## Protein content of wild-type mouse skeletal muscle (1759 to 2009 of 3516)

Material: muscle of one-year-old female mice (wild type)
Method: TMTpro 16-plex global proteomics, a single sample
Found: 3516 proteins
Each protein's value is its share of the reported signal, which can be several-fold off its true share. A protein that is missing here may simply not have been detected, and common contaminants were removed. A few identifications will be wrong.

1759. Memo1, Protein MEMO1 [Q91VH6]; 25 ppm
1760. Rpl32, Large ribosomal subunit protein eL32 [P62911]; 25 ppm
1761. Trappc4, Trafficking protein particle complex subunit 4 [Q9ES56]; 25 ppm
1762. Azgp1, Zinc-alpha-2-glycoprotein [Q64726]; 25 ppm
1763. Fam98a, Protein FAM98A [Q3TJZ6]; 25 ppm
1764. Pde5a, cGMP-specific 3',5'-cyclic phosphodiesterase [Q8CG03]; 25 ppm
1765. Mipep, Mitochondrial intermediate peptidase [A6H611]; 25 ppm
1766. Casp1, Caspase-1 [P29452]; 25 ppm
1767. Rcc1, Regulator of chromosome condensation [Q8VE37]; 25 ppm
1768. Slc25a15, Mitochondrial ornithine transporter 1 [Q9WVD5]; 25 ppm
1769. Ptgs1, Prostaglandin G/H synthase 1 [P22437]; 25 ppm
1770. Wasf2, Actin-binding protein WASF2 [Q8BH43]; 24 ppm
1771. Itga3, Integrin alpha-3 [Q62470]; 24 ppm
1772. Nckipsd, NCK-interacting protein with SH3 domain [Q9ESJ4]; 24 ppm
1773. Txn2, Thioredoxin, mitochondrial [P97493]; 24 ppm
1774. Sf1, Splicing factor 1 [Q64213]; 24 ppm
1775. Eif3k, Eukaryotic translation initiation factor 3 subunit K [Q9DBZ5]; 24 ppm
1776. Txnrd2, Thioredoxin reductase 2, mitochondrial [Q9JLT4]; 24 ppm
1777. Hmgn2, Non-histone chromosomal protein HMG-17 [P09602]; 24 ppm
1778. Glb1, Beta-galactosidase [P23780]; 24 ppm
1779. Ssrp1, FACT complex subunit SSRP1 [Q08943]; 24 ppm
1780. Armc10, Armadillo repeat-containing protein 10 [Q9D0L7]; 24 ppm
1781. Gale, UDP-glucose 4-epimerase [Q8R059]; 24 ppm
1782. Pnpt1, Polyribonucleotide nucleotidyltransferase 1, mitochondrial [Q8K1R3]; 24 ppm
1783. Stx12, Syntaxin-12 [Q9ER00]; 24 ppm
1784. Tex2, Testis-expressed protein 2 [Q6ZPJ0]; 24 ppm
1785. Cspg5, Chondroitin sulfate proteoglycan 5 [Q71M36]; 24 ppm
1786. Stx5, Syntaxin-5 [Q8K1E0]; 24 ppm
1787. Snx12, Sorting nexin-12 [O70493]; 24 ppm
1788. Ppp1r1a, Protein phosphatase 1 regulatory subunit 1A [Q9ERT9]; 24 ppm
1789. Sumo2, Small ubiquitin-related modifier 2 [P61957]; 24 ppm
1790. Snap23, Synaptosomal-associated protein 23 [O09044]; 24 ppm
1791. Wdr13, WD repeat-containing protein 13 [Q91V09]; 24 ppm
1792. Bzw2, eIF5-mimic protein 1 [Q91VK1]; 24 ppm
1793. Farp1, FERM, ARHGEF and pleckstrin domain-containing protein 1 [F8VPU2]; 24 ppm
1794. Coq5, 2-methoxy-6-polyprenyl-1,4-benzoquinol methylase, mitochondrial [Q9CXI0]; 24 ppm
1795. Acsl4, Long-chain-fatty-acid--CoA ligase 4 [Q9QUJ7]; 24 ppm
1796. Pir, Pirin [Q9D711]; 24 ppm
1797. Rbmxl1, RNA binding motif protein, X-linked-like-1 [Q91VM5]; 24 ppm
1798. Ythdf3, YTH domain-containing family protein 3 [Q8BYK6]; 24 ppm
1799. Fkbp2, Peptidyl-prolyl cis-trans isomerase FKBP2 [P45878]; 24 ppm
1800. Gna11, Guanine nucleotide-binding protein subunit alpha-11 [P21278]; 24 ppm
1801. Fadd, FAS-associated death domain protein [Q61160]; 24 ppm
1802. Dek, Protein DEK [Q7TNV0]; 24 ppm
1803. Taco1, Translational activator of cytochrome c oxidase 1 [Q8K0Z7]; 24 ppm
1804. Snrpa, U1 small nuclear ribonucleoprotein A [Q62189]; 24 ppm
1805. Serinc3, Serine incorporator 3 [Q9QZI9]; 24 ppm
1806. Tmed4, Transmembrane emp24 domain-containing protein 4 [Q8R1V4]; 24 ppm
1807. Coa7, Cytochrome c oxidase assembly factor 7 [Q921H9]; 24 ppm
1808. Endod1, Endonuclease domain-containing 1 protein [Q8C522]; 24 ppm
1809. Rp2, Protein XRP2 [Q9EPK2]; 24 ppm
1810. Ccdc90b, Coiled-coil domain-containing protein 90B, mitochondrial [Q8C3X2]; 24 ppm
1811. Man2b1, Lysosomal alpha-mannosidase [O09159]; 24 ppm
1812. Mtfr1l, Mitochondrial fission regulator 1-like [Q9CWE0]; 23 ppm
1813. Mrpl21, Large ribosomal subunit protein bL21m [Q9D1N9]; 23 ppm
1814. Scg2, Secretogranin-2 [Q03517]; 23 ppm
1815. Hmbs, Porphobilinogen deaminase [P22907]; 23 ppm
1816. Ethe1, Persulfide dioxygenase ETHE1, mitochondrial [Q9DCM0]; 23 ppm
1817. Sdf2l1, Stromal cell-derived factor 2-like protein 1 [Q9ESP1]; 23 ppm
1818. Atp11c, Phospholipid-transporting ATPase 11C [Q9QZW0]; 23 ppm
1819. Csk, Tyrosine-protein kinase CSK [P41241]; 23 ppm
1820. Mrps9, Small ribosomal subunit protein uS9m [Q9D7N3]; 23 ppm
1821. Wdr5, WD repeat-containing protein 5 [P61965]; 23 ppm
1822. Mapk14, Mitogen-activated protein kinase 14 [P47811]; 23 ppm
1823. Erc1, ELKS/Rab6-interacting/CAST family member 1 [Q99MI1]; 23 ppm
1824. Ssr1, Translocon-associated protein subunit alpha [Q9CY50]; 23 ppm
1825. Ehbp1l1, EH domain-binding protein 1-like protein 1 [Q99MS7]; 23 ppm
1826. Ndufaf2, NADH dehydrogenase [ubiquinone] 1 alpha subcomplex assembly factor 2 [Q59J78]; 23 ppm
1827. Hmox2, Heme oxygenase 2 [O70252]; 23 ppm
1828. Itgav, Integrin alpha-V [P43406]; 23 ppm
1829. Bub3, Mitotic checkpoint protein BUB3 [Q9WVA3]; 23 ppm
1830. Cyp51a1, Lanosterol 14-alpha demethylase [Q8K0C4]; 23 ppm
1831. Map7d1, MAP7 domain-containing protein 1 [A2AJI0]; 23 ppm
1832. Ugt1a6, UDP-glucuronosyltransferase 1A6 [Q64435]; 23 ppm
1833. Sbf1, Myotubularin-related protein 5 [Q6ZPE2]; 23 ppm
1834. Aspdh, Aspartate dehydrogenase domain-containing protein [Q9DCQ2]; 23 ppm
1835. Xpo7, Exportin-7 [Q9EPK7]; 23 ppm
1836. Abcb10, ATP-binding cassette sub-family B member 10, mitochondrial [Q9JI39]; 23 ppm
1837. Plek, Pleckstrin [Q9JHK5]; 23 ppm
1838. Sepsecs, O-phosphoseryl-tRNA(Sec) selenium transferase [Q6P6M7]; 23 ppm
1839. Tmx4, Thioredoxin-related transmembrane protein 4 [Q8C0L0]; 23 ppm
1840. Rasa3, Ras GTPase-activating protein 3 [Q60790]; 23 ppm
1841. Os9, Protein OS-9 [Q8K2C7]; 23 ppm
1842. Ifi204, Interferon-activable protein 204 [P0DOV2]; 23 ppm
1843. Rps14, Small ribosomal subunit protein uS11 [P62264]; 23 ppm
1844. Pfas, Phosphoribosylformylglycinamidine synthase [Q5SUR0]; 23 ppm
1845. Hdhd5, Haloacid dehalogenase-like hydrolase domain-containing 5 [Q91WM2]; 23 ppm
1846. Rpl19, Large ribosomal subunit protein eL19 [P84099]; 23 ppm
1847. Thumpd1, THUMP domain-containing protein 1 [Q99J36]; 23 ppm
1848. Rabgap1, Rab GTPase-activating protein 1 [A2AWA9]; 23 ppm
1849. Chp1, Calcineurin B homologous protein 1 [P61022]; 22 ppm
1850. Npepl1, Probable aminopeptidase NPEPL1 [Q6NSR8]; 22 ppm
1851. Pex19, Peroxisomal biogenesis factor 19 [Q8VCI5]; 22 ppm
1852. Dnajb6, DnaJ homolog subfamily B member 6 [O54946]; 22 ppm
1853. Clint1, Clathrin interactor 1 [Q99KN9]; 22 ppm
1854. FAM120A, Constitutive coactivator of PPAR-gamma-like protein 1 [Q6A0A9]; 22 ppm
1855. Eloc, Elongin-C [P83940]; 22 ppm
1856. Rab8a, Ras-related protein Rab-8A [P55258]; 22 ppm
1857. Emd, Emerin [O08579]; 22 ppm
1858. Ctnna3, Catenin alpha-3 [Q65CL1]; 22 ppm
1859. Camk1, Calcium/calmodulin-dependent protein kinase type 1 [Q91YS8]; 22 ppm
1860. Cope, Coatomer subunit epsilon [O89079]; 22 ppm
1861. Mpo, Myeloperoxidase [P11247]; 22 ppm
1862. Yme1l1, ATP-dependent zinc metalloprotease YME1L1 [O88967]; 22 ppm
1863. Slc30a1, Proton-coupled zinc antiporter SLC30A1 [Q60738]; 22 ppm
1864. Nup62, Nuclear pore glycoprotein p62 [Q63850]; 22 ppm
1865. Usp19, Ubiquitin carboxyl-terminal hydrolase 19 [Q3UJD6]; 22 ppm
1866. Bsdc1, BSD domain-containing protein 1 [Q80Y55]; 22 ppm
1867. Ipo4, Importin-4 [Q8VI75]; 22 ppm
1868. Eif3m, Eukaryotic translation initiation factor 3 subunit M [Q99JX4]; 22 ppm
1869. Prkcd, Protein kinase C delta type [P28867]; 22 ppm
1870. Acss2, Acetyl-coenzyme A synthetase, cytoplasmic [Q9QXG4]; 22 ppm
1871. Hexa, Beta-hexosaminidase subunit alpha [P29416]; 22 ppm
1872. Col18a1, Collagen alpha-1(XVIII) chain [P39061]; 22 ppm
1873. Plcd1, 1-phosphatidylinositol 4,5-bisphosphate phosphodiesterase delta-1 [Q8R3B1]; 22 ppm
1874. Vps25, Vacuolar protein-sorting-associated protein 25 [Q9CQ80]; 22 ppm
1875. Tsg101, Tumor susceptibility gene 101 protein [Q61187]; 22 ppm
1876. Rpl38, Large ribosomal subunit protein eL38 [Q9JJI8]; 22 ppm
1877. Tefm, Transcription elongation factor, mitochondrial [Q5SSK3]; 22 ppm
1878. Adprhl1, Inactive ADP-ribosyltransferase ARH2 [Q8BGK2]; 22 ppm
1879. Tmem143, Transmembrane protein 143 [Q8VD26]; 22 ppm
1880. Nhlrc2, NHL repeat-containing protein 2 [Q8BZW8]; 22 ppm
1881. Cadm1, Cell adhesion molecule 1 [Q8R5M8]; 22 ppm
1882. Nudt8, Mitochondrial coenzyme A diphosphatase NUDT8 [Q9CR24]; 22 ppm
1883. Enoph1, Enolase-phosphatase E1 [Q8BGB7]; 22 ppm
1884. Mta2, Metastasis-associated protein MTA2 [Q9R190]; 22 ppm
1885. Nbea, Neurobeachin [Q9EPN1]; 22 ppm
1886. Rnmt, mRNA cap guanine-N(7) methyltransferase [Q9D0L8]; 22 ppm
1887. Rps6ka1, Ribosomal protein S6 kinase alpha-1 [P18653]; 22 ppm
1888. Gmppb, Mannose-1-phosphate guanylyltransferase catalytic subunit beta [Q8BTZ7]; 22 ppm
1889. Atxn2, Ataxin-2 [O70305]; 22 ppm
1890. Ankrd28, Serine/threonine-protein phosphatase 6 regulatory ankyrin repeat subunit A [Q505D1]; 21 ppm
1891. Erh, Enhancer of rudimentary homolog [P84089]; 21 ppm
1892. Cma1, Chymase [P21844]; 21 ppm
1893. Dcakd, Dephospho-CoA kinase domain-containing protein [Q8BHC4]; 21 ppm
1894. Gns, N-acetylglucosamine-6-sulfatase [Q8BFR4]; 21 ppm
1895. Hgs, Hepatocyte growth factor-regulated tyrosine kinase substrate [Q99LI8]; 21 ppm
1896. Ptbp2, Polypyrimidine tract-binding protein 2 [Q91Z31]; 21 ppm
1897. Inpp4a, Inositol polyphosphate-4-phosphatase type I A [Q9EPW0]; 21 ppm
1898. Ociad2, OCIA domain-containing protein 2 [Q9D8W7]; 21 ppm
1899. Faf1, FAS-associated factor 1 [P54731]; 21 ppm
1900. Tbcd, Tubulin-specific chaperone D [Q8BYA0]; 21 ppm
1901. Serinc1, Serine incorporator 1 [Q9QZI8]; 21 ppm
1902. Stam, Signal transducing adapter molecule 1 [P70297]; 21 ppm
1903. Sbds, Ribosome maturation protein SBDS [P70122]; 21 ppm
1904. Scrib, Protein scribble homolog [Q80U72]; 21 ppm
1905. Grk2, Beta-adrenergic receptor kinase 1 [Q99MK8]; 21 ppm
1906. Slc44a2, Choline transporter-like protein 2 [Q8BY89]; 21 ppm
1907. Pcyt1a, Choline-phosphate cytidylyltransferase A [P49586]; 21 ppm
1908. Xrn2, 5'-3' exoribonuclease 2 [Q9DBR1]; 21 ppm
1909. Hmgn5, High mobility group nucleosome-binding domain-containing protein 5 [Q9JL35]; 21 ppm
1910. Rab22a, Ras-related protein Rab-22A [P35285]; 21 ppm
1911. Gapvd1, GTPase-activating protein and VPS9 domain-containing protein 1 [Q6PAR5]; 21 ppm
1912. Pld3, 5'-3' exonuclease PLD3 [O35405]; 21 ppm
1913. Scly, Selenocysteine lyase [Q9JLI6]; 21 ppm
1914. Dock7, Dedicator of cytokinesis protein 7 [Q8R1A4]; 21 ppm
1915. Mfn2, Mitofusin-2 [Q80U63]; 21 ppm
1916. Prpf40a, Pre-mRNA-processing factor 40 homolog A [Q9R1C7]; 21 ppm
1917. Mrc1, Macrophage mannose receptor 1 [Q61830]; 21 ppm
1918. Bicd2, Protein bicaudal D homolog 2 [Q921C5]; 21 ppm
1919. Cdc5l, Cell division cycle 5-like protein [Q6A068]; 21 ppm
1920. Mycbp, c-Myc-binding protein [Q9EQS3]; 21 ppm
1921. Rbm39, RNA-binding protein 39 [Q8VH51]; 21 ppm
1922. Cirbp, Cold-inducible RNA-binding protein [P60824]; 21 ppm
1923. Gamt, Guanidinoacetate N-methyltransferase [O35969]; 21 ppm
1924. Rufy1, RUN and FYVE domain-containing protein 1 [Q8BIJ7]; 21 ppm
1925. Zyx, Zyxin [Q62523]; 21 ppm
1926. Vcam1, Vascular cell adhesion protein 1 [P29533]; 21 ppm
1927. Ddx46, Probable ATP-dependent RNA helicase DDX46 [Q569Z5]; 21 ppm
1928. Ralb, Ras-related protein Ral-B [Q9JIW9]; 21 ppm
1929. Ubtf, Nucleolar transcription factor 1 [P25976]; 21 ppm
1930. Ralgapa1, Ral GTPase-activating protein subunit alpha-1 [Q6GYP7]; 20 ppm
1931. Dazap1, DAZ-associated protein 1 [Q9JII5]; 20 ppm
1932. Son, Protein SON [Q9QX47]; 20 ppm
1933. Fyco1, FYVE and coiled-coil domain-containing protein 1 [Q8VDC1]; 20 ppm
1934. Lrrc47, Leucine-rich repeat-containing protein 47 [Q505F5]; 20 ppm
1935. Agfg1, Arf-GAP domain and FG repeat-containing protein 1 [Q8K2K6]; 20 ppm
1936. Pkp4, Plakophilin-4 [Q68FH0]; 20 ppm
1937. Maip1, m-AAA protease-interacting protein 1, mitochondrial [Q8BHE8]; 20 ppm
1938. Mink1, Misshapen-like kinase 1 [Q9JM52]; 20 ppm
1939. Nt5c, 5'(3')-deoxyribonucleotidase, cytosolic type [Q9JM14]; 20 ppm
1940. Ap3b2, AP-3 complex subunit beta-2 [Q9JME5]; 20 ppm
1941. Synj2bp, Synaptojanin-2-binding protein [Q9D6K5]; 20 ppm
1942. Gfer, FAD-linked sulfhydryl oxidase ALR [P56213]; 20 ppm
1943. Sf3b6, Splicing factor 3B subunit 6 [P59708]; 20 ppm
1944. Gsk3a, Glycogen synthase kinase-3 alpha [Q2NL51]; 20 ppm
1945. Smu1, WD40 repeat-containing protein SMU1 [Q3UKJ7]; 20 ppm
1946. Kpna4, Importin subunit alpha-3 [O35343]; 20 ppm
1947. Tomm40, Mitochondrial import receptor subunit TOM40 homolog [Q9QYA2]; 20 ppm
1948. Pgam5, Serine/threonine-protein phosphatase PGAM5, mitochondrial [Q8BX10]; 20 ppm
1949. Wapl, Wings apart-like protein homolog [Q65Z40]; 20 ppm
1950. Stam2, Signal transducing adapter molecule 2 [O88811]; 20 ppm
1951. Vac14, Protein VAC14 homolog [Q80WQ2]; 20 ppm
1952. Aspa, Aspartoacylase [Q8R3P0]; 20 ppm
1953. Fbl, rRNA 2'-O-methyltransferase fibrillarin [P35550]; 20 ppm
1954. Enpp4, Bis(5'-adenosyl)-triphosphatase enpp4 [Q8BTJ4]; 20 ppm
1955. Sptlc1, Serine palmitoyltransferase 1 [O35704]; 20 ppm
1956. Dcun1d1, DCN1-like protein 1 [Q9QZ73]; 20 ppm
1957. Smchd1, Structural maintenance of chromosomes flexible hinge domain-containing protein 1 [Q6P5D8]; 20 ppm
1958. Chmp2a, Charged multivesicular body protein 2a [Q9DB34]; 20 ppm
1959. Creld1, Protein disulfide isomerase Creld1 [Q91XD7]; 20 ppm
1960. Ppm1b, Protein phosphatase 1B [P36993]; 20 ppm
1961. Rap1a, Ras-related protein Rap-1A [P62835]; 20 ppm
1962. Mix23, Protein MIX23 [Q8R3Q6]; 20 ppm
1963. Pcnp, PEST proteolytic signal-containing nuclear protein [Q6P8I4]; 20 ppm
1964. Palmd, Palmdelphin [Q9JHU2]; 20 ppm
1965. Fggy, FGGY carbohydrate kinase domain-containing protein [A2AJL3]; 20 ppm
1966. Ap1s1, AP-1 complex subunit sigma-1A [P61967]; 20 ppm
1967. Ric8a, Chaperone Ric-8A [Q3TIR3]; 20 ppm
1968. Cab39l, Calcium-binding protein 39-like [Q9DB16]; 20 ppm
1969. Plbd2, Putative phospholipase B-like 2 [Q3TCN2]; 20 ppm
1970. Pigk, GPI-anchor transamidase [Q9CXY9]; 20 ppm
1971. Chd4, Chromodomain-helicase-DNA-binding protein 4 [Q6PDQ2]; 20 ppm
1972. Ube3a, Ubiquitin-protein ligase E3A [O08759]; 20 ppm
1973. Nop58, Nucleolar protein 58 [Q6DFW4]; 20 ppm
1974. Mrps30, Large ribosomal subunit protein mL65 [Q9D0G0]; 20 ppm
1975. Htatip2, Protein HTATIP2 [Q9Z2G9]; 20 ppm
1976. Ptk2, Focal adhesion kinase 1 [P34152]; 20 ppm
1977. Ago2, Protein argonaute-2 [Q8CJG0]; 20 ppm
1978. Itch, E3 ubiquitin-protein ligase Itchy [Q8C863]; 20 ppm
1979. Rnf14, E3 ubiquitin-protein ligase RNF14 [Q9JI90]; 20 ppm
1980. Rragc, Ras-related GTP-binding protein C [Q99K70]; 20 ppm
1981. Gcsh, Glycine cleavage system H protein, mitochondrial [Q91WK5]; 20 ppm
1982. Ehbp1, EH domain-binding protein 1 [Q69ZW3]; 19 ppm
1983. Stxbp2, Syntaxin-binding protein 2 [Q64324]; 19 ppm
1984. Arhgap26, Rho GTPase-activating protein 26 [Q6ZQ82]; 19 ppm
1985. Ap3m1, AP-3 complex subunit mu-1 [Q9JKC8]; 19 ppm
1986. Agk, Acylglycerol kinase, mitochondrial [Q9ESW4]; 19 ppm
1987. G3bp2, Ras GTPase-activating protein-binding protein 2 [P97379]; 19 ppm
1988. Pfdn5, Prefoldin subunit 5 [Q9WU28]; 19 ppm
1989. Naaa, N-acylethanolamine-hydrolyzing acid amidase [Q9D7V9]; 19 ppm
1990. Acsm5, Acyl-coenzyme A synthetase ACSM5, mitochondrial [Q8BGA8]; 19 ppm
1991. Nck2, Cytoplasmic protein NCK2 [O55033]; 19 ppm
1992. Chchd6, MICOS complex subunit Mic25 [Q91VN4]; 19 ppm
1993. Nrp1, Neuropilin-1 [P97333]; 19 ppm
1994. Eif1, Eukaryotic translation initiation factor 1 [P48024]; 19 ppm
1995. Slc25a42, Mitochondrial coenzyme A transporter SLC25A42 [Q8R0Y8]; 19 ppm
1996. Syap1, Synapse-associated protein 1 [Q9D5V6]; 19 ppm
1997. Nubpl, Iron-sulfur cluster transfer protein NUBPL [Q9CWD8]; 19 ppm
1998. Kras, GTPase KRas [P32883]; 19 ppm
1999. Epm2aip1, EPM2A-interacting protein 1 [Q8VEH5]; 19 ppm
2000. Slc22a1, Solute carrier family 22 member 1 [O08966]; 19 ppm
2001. Tnc, Tenascin [Q80YX1]; 19 ppm
2002. Fam98b, Protein FAM98B [Q80VD1]; 19 ppm
2003. F11r, Junctional adhesion molecule A [O88792]; 19 ppm
2004. Palld, Palladin [Q9ET54]; 19 ppm
2005. Mthfs, 5-formyltetrahydrofolate cyclo-ligase [Q9D110]; 19 ppm
2006. Hint3, Adenosine 5'-monophosphoramidase HINT3 [Q9CPS6]; 19 ppm
2007. Rpa1, Replication protein A 70 kDa DNA-binding subunit [Q8VEE4]; 19 ppm
2008. Slc5a3, Sodium/myo-inositol cotransporter [Q9JKZ2]; 19 ppm
2009. Trappc10, Trafficking protein particle complex subunit 10 [Q3TLI0]; 19 ppm